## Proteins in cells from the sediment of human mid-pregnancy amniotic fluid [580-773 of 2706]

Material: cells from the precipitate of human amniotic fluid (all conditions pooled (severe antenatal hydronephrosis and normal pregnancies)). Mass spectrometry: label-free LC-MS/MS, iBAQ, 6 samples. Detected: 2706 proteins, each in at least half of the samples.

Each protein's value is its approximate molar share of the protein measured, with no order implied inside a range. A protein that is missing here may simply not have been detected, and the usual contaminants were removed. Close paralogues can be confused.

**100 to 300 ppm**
• ACAA1 – 3-ketoacyl-CoA thiolase, peroxisomal
• ACOT9 – Acyl-coenzyme A thioesterase 9, mitochondrial
• AGPS – Alkyldihydroxyacetonephosphate synthase, peroxisomal
• AHCY – Adenosylhomocysteinase
• AIFM1 – Apoptosis-inducing factor 1, mitochondrial
• AK2 – Adenylate kinase 2, mitochondrial
• ALCAM – CD166 antigen
• ALDH7A1 – Alpha-aminoadipic semialdehyde dehydrogenase
• ANPEP – Aminopeptidase N
• ANXA7 – Annexin A7
• ANXA9 – Annexin A9
• APOC3 – Apolipoprotein C-III
• ARPC5 – Actin-related protein 2/3 complex subunit 5
• ASAH1 – Acid ceramidase
• ASPH – Aspartyl/asparaginyl beta-hydroxylase
• ATOX1 – Copper transport protein ATOX1
• ATP1B3 – Sodium/potassium-transporting ATPase subunit beta-3
• ATP2A2 – Sarcoplasmic/endoplasmic reticulum calcium ATPase 2
• ATP6V0D1 – V-type proton ATPase subunit d 1
• CAPG – Macrophage-capping protein
• CAPN1 – Calpain-1 catalytic subunit
• CARHSP1 – Calcium-regulated heat-stable protein 1
• CAV2 – Caveolin-2
• CBX3 – Chromobox protein homolog 3
• CCT4 – T-complex protein 1 subunit delta
• CCT5 – T-complex protein 1 subunit epsilon
• CCT6A – T-complex protein 1 subunit zeta
• CCT7 – T-complex protein 1 subunit eta
• CD81 – CD81 antigen
• CHCHD2/CHCHD2P9 – Coiled-coil-helix-coiled-coil-helix domain-containing protein 2
• CIRBP – Cold-inducible RNA-binding protein
• CKB – Creatine kinase B-type
• CLIC4 – Chloride intracellular channel protein 4
• COX17 – Cytochrome c oxidase copper chaperone
• CTNNA1 – Catenin alpha-1
• CTNND1 – Catenin delta-1
• CTSA – Lysosomal protective protein
• CTSC – Dipeptidyl peptidase 1
• CTSZ – Cathepsin Z
• CYC1 – Cytochrome c1, heme protein, mitochondrial
• DDX17 – Probable ATP-dependent RNA helicase DDX17
• DEK – Protein DEK
• DHCR24 – Delta(24)-sterol reductase
• DMBT1 – Scavenger receptor cysteine-rich domain-containing protein DMBT1
• DNAJB11 – DnaJ homolog subfamily B member 11
• DPP4 – Dipeptidyl peptidase 4
• ECI2 – Enoyl-CoA delta isomerase 2
• ECM1 – Extracellular matrix protein 1
• EEF1B2 – Elongation factor 1-beta
• EIF2S2 – Eukaryotic translation initiation factor 2 subunit 2
• ELOC – Elongin-C
• EMD – Emerin
• ERLIN2 – Erlin-2
• ETHE1 – Persulfide dioxygenase ETHE1, mitochondrial
• FBL – rRNA 2'-O-methyltransferase fibrillarin
• FIS1 – Mitochondrial fission 1 protein
• FKBP3 – Peptidyl-prolyl cis-trans isomerase FKBP3
• FUS – RNA-binding protein FUS
• G3BP1 – Ras GTPase-activating protein-binding protein 1
• GBP6 – Guanylate-binding protein 6
• GDI2 – Rab GDP dissociation inhibitor beta
• GLG1 – Golgi apparatus protein 1
• GPI – Glucose-6-phosphate isomerase
• GPX1 – Glutathione peroxidase 1
• GSTK1 – Glutathione S-transferase kappa 1
• GSTO1 – Glutathione S-transferase omega-1
• HADH – Hydroxyacyl-coenzyme A dehydrogenase, mitochondrial
• HBE1 – Hemoglobin subunit epsilon
• HINT1 – Adenosine 5'-monophosphoramidase HINT1
• HK1 – Hexokinase-1
• HNRNPH3 – Heterogeneous nuclear ribonucleoprotein H3
• HNRNPR – Heterogeneous nuclear ribonucleoprotein R
• HSD17B12 – Very-long-chain 3-oxoacyl-CoA reductase
• ICAM1 – Intercellular adhesion molecule 1
• IFITM3 – Interferon-induced transmembrane protein 3
• IGFBP7 – Insulin-like growth factor-binding protein 7
• IL1RN – Interleukin-1 receptor antagonist protein
• IL36RN – Interleukin-36 receptor antagonist protein
• JAGN1 – Protein jagunal homolog 1
• JPT1 – Jupiter microtubule associated homolog 1
• LAMP2 – Lysosome-associated membrane glycoprotein 2
• LETM1 – Mitochondrial proton/calcium exchanger protein
• LGALS7 – Galectin-7
• LONP1 – Lon protease homolog, mitochondrial
• MDH1 – Malate dehydrogenase, cytoplasmic
• MLEC – Malectin
• MT-ATP8 – ATP synthase F(0) complex subunit 8
• MVP – Major vault protein
• MYDGF – Myeloid-derived growth factor
• MYL9 – Myosin regulatory light polypeptide 9
• NAGK – N-acetyl-D-glucosamine kinase
• NAPA – Alpha-soluble NSF attachment protein
• NARS1 – Asparagine--tRNA ligase, cytoplasmic
• NDUFA13 – NADH dehydrogenase [ubiquinone] 1 alpha subcomplex subunit 13
• NDUFA3 – NADH dehydrogenase [ubiquinone] 1 alpha subcomplex subunit 3
• NDUFB1 – NADH dehydrogenase [ubiquinone] 1 beta subcomplex subunit 1
• NDUFB4 – NADH dehydrogenase [ubiquinone] 1 beta subcomplex subunit 4
• NDUFB9 – NADH dehydrogenase [ubiquinone] 1 beta subcomplex subunit 9
• NDUFS1 – NADH-ubiquinone oxidoreductase 75 kDa subunit, mitochondrial
• NDUFS3 – NADH dehydrogenase [ubiquinone] iron-sulfur protein 3, mitochondrial
• NDUFS6 – NADH dehydrogenase [ubiquinone] iron-sulfur protein 6, mitochondrial
• NIPSNAP1 – Protein NipSnap homolog 1
• NUDT21 – Cleavage and polyadenylation specificity factor subunit 5
• NUTF2 – Nuclear transport factor 2
• OAT – Ornithine aminotransferase, mitochondrial
• OCIAD1 – OCIA domain-containing protein 1
• OGDH – 2-oxoglutarate dehydrogenase complex component E1
• PABPC1 – Polyadenylate-binding protein 1
• PABPN1 – Polyadenylate-binding protein 2
• PAICS – Bifunctional phosphoribosylaminoimidazole carboxylase/phosphoribosylaminoimidazole succinocarboxamide synthetase
• PARP1 – Poly [ADP-ribose] polymerase 1
• PDCD6 – Programmed cell death protein 6
• PDHA1 – Pyruvate dehydrogenase E1 component subunit alpha, somatic form, mitochondrial
• PDLIM1 – PDZ and LIM domain protein 1
• PDLIM4 – PDZ and LIM domain protein 4
• PDLIM7 – PDZ and LIM domain protein 7
• PGAM5 – Serine/threonine-protein phosphatase PGAM5, mitochondrial
• PGRMC1 – Membrane-associated progesterone receptor component 1
• PHF5A – PHD finger-like domain-containing protein 5A
• PITRM1 – Presequence protease, mitochondrial
• PKP1 – Plakophilin-1
• PLIN3 – Perilipin-3
• POF1B – Protein POF1B
• POTEE/POTEF/POTEI/… – POTE ankyrin domain family member E
• PPA2 – Inorganic pyrophosphatase 2, mitochondrial
• PPP1CB – Serine/threonine-protein phosphatase PP1-beta catalytic subunit
• PSMA1 – Proteasome subunit alpha type-1
• PSMA3 – Proteasome subunit alpha type-3
• PSMB1 – Proteasome subunit beta type-1
• PSMB3 – Proteasome subunit beta type-3
• PSMB4 – Proteasome subunit beta type-4
• PSMC6 – 26S proteasome regulatory subunit 10B
• PTGR1 – Prostaglandin reductase 1
• PTTG1IP – Pituitary tumor-transforming gene 1 protein-interacting protein
• PYCR1 – Pyrroline-5-carboxylate reductase 1, mitochondrial
• RAB1B – Ras-related protein Rab-1B
• RALA – Ras-related protein Ral-A
• RBM14 – RNA-binding protein 14
• RBM3 – RNA-binding protein 3
• RBM4/RBM4B – RNA-binding protein 4
• RBM8A – RNA-binding protein 8A
• RHCG – Ammonium transporter Rh type C
• RHOG – Rho-related GTP-binding protein RhoG
• RPL37A – Large ribosomal subunit protein eL43
• RPS17 – Small ribosomal subunit protein eS17
• RPS27 – Small ribosomal subunit protein eS27
• RSL1D1 – Ribosomal L1 domain-containing protein 1
• RTCB – RNA-splicing ligase RtcB homolog
• SCAMP2 – Secretory carrier-associated membrane protein 2
• SCARB2 – Lysosome membrane protein 2
• SEC13 – Protein SEC13 homolog
• SEPTIN2 – Septin-2
• SF3A1 – Splicing factor 3A subunit 1
• SF3B3 – Splicing factor 3B subunit 3
• SF3B6 – Splicing factor 3B subunit 6
• SFXN3 – Sideroflexin-3
• SLC16A3 – Monocarboxylate transporter 4
• SLC25A11 – Mitochondrial 2-oxoglutarate/malate carrier protein
• SLC39A7 – Zinc transporter SLC39A7
• SNAP23 – Synaptosomal-associated protein 23
• SRSF10/SRSF12 – Serine/arginine-rich splicing factor 10
• SRSF9 – Serine/arginine-rich splicing factor 9
• SSRP1 – FACT complex subunit SSRP1
• ST13/ST13P4/ST13P5 – Hsc70-interacting protein
• SUCLG2 – Succinate--CoA ligase [GDP-forming] subunit beta, mitochondrial
• SUN2 – SUN domain-containing protein 2
• SUPT16H – FACT complex subunit SPT16
• TF – Serotransferrin
• TGFBI – Transforming growth factor-beta-induced protein ig-h3
• THY1 – Thy-1 membrane glycoprotein
• TIMM50 – Mitochondrial import inner membrane translocase subunit TIM50
• TIMM9 – Mitochondrial import inner membrane translocase subunit Tim9
• TIMP3 – Metalloproteinase inhibitor 3
• TM9SF3 – Transmembrane 9 superfamily member 3
• TMED4 – Transmembrane emp24 domain-containing protein 4
• TMED5 – Transmembrane emp24 domain-containing protein 5
• TMEM109 – Voltage-gated monoatomic cation channel TMEM109
• TMEM205 – Transmembrane protein 205
• TMEM33 – Transmembrane protein 33
• TMOD3 – Tropomodulin-3
• TPD52L2 – Tumor protein D54
• TRAP1 – Heat shock protein 75 kDa, mitochondrial
• TUBA1C – Tubulin alpha-1C chain
• TUBA4A – Tubulin alpha-4A chain
• TUBB6 – Tubulin beta-6 chain
• U2AF2 – Splicing factor U2AF 65 kDa subunit
• UBE2N/UBE2NL – Ubiquitin-conjugating enzyme E2 N
• UGP2 – UTP--glucose-1-phosphate uridylyltransferase
• UPK3BL2/UPK3BL1 – Uroplakin-3b-like protein 2
• UQCR10 – Cytochrome b-c1 complex subunit 9
• VAPB – Vesicle-associated membrane protein-associated protein B/C
• VCL – Vinculin
• VKORC1 – Vitamin K epoxide reductase complex subunit 1
• YWHAH – 14-3-3 protein eta